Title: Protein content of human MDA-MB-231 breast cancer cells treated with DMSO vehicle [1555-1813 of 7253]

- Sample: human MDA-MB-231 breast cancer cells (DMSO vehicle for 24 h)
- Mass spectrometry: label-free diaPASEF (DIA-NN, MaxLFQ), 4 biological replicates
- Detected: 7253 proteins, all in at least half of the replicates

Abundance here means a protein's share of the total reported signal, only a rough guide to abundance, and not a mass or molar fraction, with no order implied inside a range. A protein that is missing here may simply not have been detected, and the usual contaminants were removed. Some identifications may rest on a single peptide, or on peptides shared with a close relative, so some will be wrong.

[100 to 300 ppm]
Gene name	Protein name
ACAP2	Arf-GAP with coiled-coil, ANK repeat and PH domain-containing protein 2
ACO1	Cytoplasmic aconitate hydratase
ACOT9	Acyl-coenzyme A thioesterase 9, mitochondrial
ADAR	Double-stranded RNA-specific adenosine deaminase
ALG8	Dolichyl pyrophosphate Glc1Man9GlcNAc2 alpha-1,3-glucosyltransferase
ANTXR2	Anthrax toxin receptor 2
ANXA4	Annexin A4
ARAP1	Arf-GAP with Rho-GAP domain, ANK repeat and PH domain-containing protein 1
ARL2	ADP-ribosylation factor-like protein 2
ATP6V0D1	V-type proton ATPase subunit d 1
ATP6V1A	V-type proton ATPase catalytic subunit A
ATXN10	Ataxin-10
AXL	Tyrosine-protein kinase receptor UFO
BAG3	BAG family molecular chaperone regulator 3
BCAT2	Branched-chain-amino-acid aminotransferase, mitochondrial
BCL6	B-cell lymphoma 6 protein
CAT	Catalase
CAVIN2	Caveolae-associated protein 2
CCDC12	Coiled-coil domain-containing protein 12
CCDC47	PAT complex subunit CCDC47
CDC6	Cell division control protein 6 homolog
CDCP1	CUB domain-containing protein 1
CHCHD2	Coiled-coil-helix-coiled-coil-helix domain-containing protein 2
CHD3/CHD4/CHD5	Chromodomain-helicase-DNA-binding protein 3
CHERP	Calcium homeostasis endoplasmic reticulum protein
CHRAC1	Chromatin accessibility complex protein 1
CLINT1	Clathrin interactor 1
COPS4	COP9 signalosome complex subunit 4
CPSF3	Cleavage and polyadenylation specificity factor subunit 3
CRIP2	Cysteine-rich protein 2
DAP3	Small ribosomal subunit protein mS29
DCK	Deoxycytidine kinase
DDX47	Probable ATP-dependent RNA helicase DDX47
DLGAP5	Disks large-associated protein 5
DNAJC7	DnaJ homolog subfamily C member 7
DNM1L	Dynamin-1-like protein
DR1	Protein Dr1
DRG2	Developmentally-regulated GTP-binding protein 2
DYNC1LI2	Cytoplasmic dynein 1 light intermediate chain 2
ECH1	Delta(3,5)-Delta(2,4)-dienoyl-CoA isomerase, mitochondrial
EIF1	Eukaryotic translation initiation factor 1
EIF2A	Eukaryotic translation initiation factor 2A
EIF2D	Eukaryotic translation initiation factor 2D
EMC7	Endoplasmic reticulum membrane protein complex subunit 7
EMG1	Ribosomal RNA small subunit methyltransferase NEP1
EPHX1	Epoxide hydrolase 1
EPS15	Epidermal growth factor receptor substrate 15
EPS8L2	Epidermal growth factor receptor kinase substrate 8-like protein 2
ESF1	ESF1 homolog
ETFB	Electron transfer flavoprotein subunit beta
EXOC7	Exocyst complex component 7
FAM114A1	Protein NOXP20
GALNT2	Polypeptide N-acetylgalactosaminyltransferase 2
GAPVD1	GTPase-activating protein and VPS9 domain-containing protein 1
GEMIN5	Gem-associated protein 5
GNB2	Guanine nucleotide-binding protein G(I)/G(S)/G(T) subunit beta-2
GNPDA1	Glucosamine-6-phosphate deaminase 1
GOLGA4	Golgin subfamily A member 4
GPS1	COP9 signalosome complex subunit 1
GRB2	Growth factor receptor-bound protein 2
GSK3A	Glycogen synthase kinase-3 alpha
HCFC1	Host cell factor 1
HGS	Hepatocyte growth factor-regulated tyrosine kinase substrate
HIGD1A	HIG1 domain family member 1A, mitochondrial
HSDL2	Hydroxysteroid dehydrogenase-like protein 2
HSPBP1	Hsp70-binding protein 1
HYI	Putative hydroxypyruvate isomerase
IGF2R	Cation-independent mannose-6-phosphate receptor
IL18	Interleukin-18
ITGA6	Integrin alpha-6
KGD4	Alpha-ketoglutarate dehydrogenase component 4
KPNA5/KPNA6/KPNA1	Importin subunit alpha-6
KRI1	Protein KRI1 homolog
LAMTOR1	Ragulator complex protein LAMTOR1
LARP4	La-related protein 4
LIPA	Lysosomal acid lipase/cholesteryl ester hydrolase
LSS	Lanosterol synthase
LYPLA1	Acyl-protein thioesterase 1
ME2/ME3	NAD-dependent malic enzyme, mitochondrial
MOGS	Mannosyl-oligosaccharide glucosidase
MRPL45	Large ribosomal subunit protein mL45
MRPS22	Small ribosomal subunit protein mS22
MSH2	DNA mismatch repair protein Msh2
MTCH1	Mitochondrial carrier homolog 1
MTCH2	Mitochondrial carrier homolog 2
MYH10	Myosin-10
NCAPH	Condensin complex subunit 2
NCBP2	Nuclear cap-binding protein subunit 2
NCKAP1	Nck-associated protein 1
NDUFA9	NADH dehydrogenase [ubiquinone] 1 alpha subcomplex subunit 9, mitochondrial
NDUFB4	NADH dehydrogenase [ubiquinone] 1 beta subcomplex subunit 4
NEDD4/NEDD4L	E3 ubiquitin-protein ligase NEDD4
NHERF1	Na(+)/H(+) exchange regulatory cofactor NHE-RF1
NUBP2	Cytosolic Fe-S cluster assembly factor NUBP2
NUP155	Nuclear pore complex protein Nup155
NUP205	Nuclear pore complex protein Nup205
NUP88	Nuclear pore complex protein Nup88
NUP98	Nuclear pore complex protein Nup98-Nup96
OCIAD2	OCIA domain-containing protein 2
OXR1	Oxidation resistance protein 1
P4HA1	Prolyl 4-hydroxylase subunit alpha-1
PALLD	Palladin
PIPSL/PSMD4	Putative PIP5K1A and PSMD4-like protein
PLOD3	Multifunctional procollagen lysine hydroxylase and glycosyltransferase LH3
PMM2	Phosphomannomutase 2
POGZ	Pogo transposable element with ZNF domain
PPP4R1	Serine/threonine-protein phosphatase 4 regulatory subunit 1
PPT1	Palmitoyl-protein thioesterase 1
PPWD1	Peptidylprolyl isomerase domain and WD repeat-containing protein 1
PREP	Prolyl endopeptidase
PRPF3	U4/U6 small nuclear ribonucleoprotein Prp3
PRXL2A	Peroxiredoxin-like 2A
PSMB8	Proteasome subunit beta type-8
RANBP2	E3 SUMO-protein ligase RanBP2
RBM17	Splicing factor 45
RCN2	Reticulocalbin-2
RER1	Protein RER1
RFC4	Replication factor C subunit 4
RRP12	RRP12-like protein
SAFB	Scaffold attachment factor B1
SAMM50	Sorting and assembly machinery component 50 homolog
SCRN1	Secernin-1
SH3GL1	Endophilin-A2
SLC25A12	Electrogenic aspartate/glutamate antiporter SLC25A12, mitochondrial
SMARCA2/SMARCA4	SWI/SNF-related matrix-associated actin-dependent regulator of chromatin subfamily A member 2
SMC3	Structural maintenance of chromosomes protein 3
SP100	Nuclear autoantigen Sp-100
SPECC1L	Cytospin-A
SRP19	Signal recognition particle 19 kDa protein
STAM	Signal transducing adapter molecule 1
SUGP2	SURP and G-patch domain-containing protein 2
TACC1	Transforming acidic coiled-coil-containing protein 1
TCERG1	Transcription elongation regulator 1
THOC2	THO complex subunit 2
TIMM13	Mitochondrial import inner membrane translocase subunit Tim13
TIPRL	TIP41-like protein
TM9SF2	Transmembrane 9 superfamily member 2
TMED4	Transmembrane emp24 domain-containing protein 4
TMTC3	Protein O-mannosyl-transferase TMTC3
TPX2	Targeting protein for Xklp2
UCK2	Uridine-cytidine kinase 2
UQCRQ	Cytochrome b-c1 complex subunit 8
USP7	Ubiquitin carboxyl-terminal hydrolase 7
VPS26A/VPS26B	Vacuolar protein sorting-associated protein 26A
VTA1	Vacuolar protein sorting-associated protein VTA1 homolog
WDR36	WD repeat-containing protein 36
XPOT	Exportin-T
ZNF593	Zinc finger protein 593

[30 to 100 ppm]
Gene	Protein
AFAP1	Actin filament-associated protein 1
AFG3L2	Mitochondrial inner membrane m-AAA protease component AFG3L2
ALG2	Alpha-1,3/1,6-mannosyltransferase ALG2
ARHGAP29	Rho GTPase-activating protein 29
ARHGEF2	Rho guanine nucleotide exchange factor 2
ATP5ME	ATP synthase F(0) complex subunit e, mitochondrial
ATP5PD	ATP synthase peripheral stalk subunit d, mitochondrial
BCAT1	Branched-chain-amino-acid aminotransferase, cytosolic
BCCIP	BRCA2 and CDKN1A-interacting protein
BRD4	Bromodomain-containing protein 4
CARM1	Histone-arginine methyltransferase CARM1
CCDC50	Coiled-coil domain-containing protein 50
CCDC6	Coiled-coil domain-containing protein 6
CFAP20	Cilia- and flagella-associated protein 20
COPZ1	Coatomer subunit zeta-1
COQ6	Ubiquinone biosynthesis monooxygenase COQ6, mitochondrial
CSK	Tyrosine-protein kinase CSK
CTSZ	Cathepsin Z
DAD1	Dolichyl-diphosphooligosaccharide--protein glycosyltransferase subunit DAD1
DCP1A	mRNA-decapping enzyme 1A
DDAH2	Putative hydrolase DDAH2
DDX54	ATP-dependent RNA helicase DDX54
DYSF/MYOF	Dysferlin
EML4	Echinoderm microtubule-associated protein-like 4
ESD	S-formylglutathione hydrolase
ESYT2	Extended synaptotagmin-2
FBXO22	F-box only protein 22
FERMT2/FERMT1	Fermitin family homolog 2
GFPT2/GFPT1	Glutamine--fructose-6-phosphate aminotransferase [isomerizing] 2
GMPPB	Mannose-1-phosphate guanylyltransferase catalytic subunit beta
GNS	N-acetylglucosamine-6-sulfatase
GOLIM4	Golgi integral membrane protein 4
IDE	Insulin-degrading enzyme
IFIT5	Interferon-induced protein with tetratricopeptide repeats 5
IGF2BP3/IGF2BP2	Insulin-like growth factor 2 mRNA-binding protein 3
ILK	Scaffold protein ILK
ITPA	Inosine triphosphate pyrophosphatase
LDLR	Low-density lipoprotein receptor
MACF1	Microtubule-actin cross-linking factor 1, isoforms 1/2/3/4/5
MAP7D3	MAP7 domain-containing protein 3
MBLAC2	Acyl-coenzyme A thioesterase MBLAC2
MESD	LRP chaperone MESD
MMS19	MMS19 nucleotide excision repair protein homolog
MOB4	MOB-like protein phocein
MRPL1	Large ribosomal subunit protein uL1m
MRPL14	Large ribosomal subunit protein uL14m
MRPL15	Large ribosomal subunit protein uL15m
MRPL4	Large ribosomal subunit protein uL4m
MT-CO1	Cytochrome c oxidase subunit 1
MYO1B	Unconventional myosin-Ib
N4BP2L2	NEDD4-binding protein 2-like 2
NDUFB10	NADH dehydrogenase [ubiquinone] 1 beta subcomplex subunit 10
NDUFB3	NADH dehydrogenase [ubiquinone] 1 beta subcomplex subunit 3
NDUFS1	NADH-ubiquinone oxidoreductase 75 kDa subunit, mitochondrial
NDUFS3	NADH dehydrogenase [ubiquinone] iron-sulfur protein 3, mitochondrial
NDUFS8	NADH dehydrogenase [ubiquinone] iron-sulfur protein 8, mitochondrial
NFKB2	Nuclear factor NF-kappa-B p100 subunit
NIPSNAP3A	Protein NipSnap homolog 3A
NKRF	NF-kappa-B-repressing factor
NOL11	Nucleolar protein 11
NOMO1/NOMO2	BOS complex subunit NOMO1
NPC1	NPC intracellular cholesterol transporter 1
NRBP1	Nuclear receptor-binding protein
NT5C2	Cytosolic purine 5'-nucleotidase
NUCB1	Nucleobindin-1
NUP107	Nuclear pore complex protein Nup107
OTUD6B	Deubiquitinase OTUD6B
PAPSS1	Bifunctional 3'-phosphoadenosine 5'-phosphosulfate synthase 1
PARVB/PARVA	Beta-parvin
PGM3	Phosphoacetylglucosamine mutase
PIGS	GPI-anchor transamidase component PIGS
PIN1	Peptidyl-prolyl cis-trans isomerase NIMA-interacting 1
PKN1	Serine/threonine-protein kinase N1
POLR1C	DNA-directed RNA polymerases I and III subunit RPAC1
POLR1D	DNA-directed RNA polymerases I and III subunit RPAC2
PPP3R1	Calcineurin subunit B type 1
PPP5C	Serine/threonine-protein phosphatase 5
PSAP	Prosaposin
PSME4	Proteasome activator complex subunit 4
PTDSS1	Phosphatidylserine synthase 1
PTK7	Inactive tyrosine-protein kinase 7
PWP2	Periodic tryptophan protein 2 homolog
QDPR	Dihydropteridine reductase
QTRT1	Queuine tRNA-ribosyltransferase catalytic subunit 1
RAB32	Ras-related protein Rab-32
RAB34	Ras-related protein Rab-34
RB1	Retinoblastoma-associated protein
RPLP1	Large ribosomal subunit protein P1
RRP15	RRP15-like protein
SACM1L	Phosphatidylinositol-3-phosphatase SAC1
SCFD1	Sec1 family domain-containing protein 1
SDAD1	Protein SDA1 homolog
SEC23IP	SEC23-interacting protein
SERPINB9	Serpin B9
SKI	Ski oncogene
SLC25A1	Tricarboxylate transport protein, mitochondrial
SMAP1	Stromal membrane-associated protein 1
SNAP91/PICALM	Clathrin coat assembly protein AP180
SNRPC	U1 small nuclear ribonucleoprotein C
SPCS3	Signal peptidase complex subunit 3
SRSF11	Serine/arginine-rich splicing factor 11
TCEA1	Transcription elongation factor A protein 1
THYN1	Thymocyte nuclear protein 1
TMED5	Transmembrane emp24 domain-containing protein 5
TRA2A	Transformer-2 protein homolog alpha
TSG101	Tumor susceptibility gene 101 protein
TSR1	Pre-rRNA-processing protein TSR1 homolog
TUBGCP2	Gamma-tubulin complex component 2
VMA21	Vacuolar ATPase assembly integral membrane protein VMA21
YKT6	Synaptobrevin homolog YKT6
YTHDF3/YTHDF2	YTH domain-containing family protein 3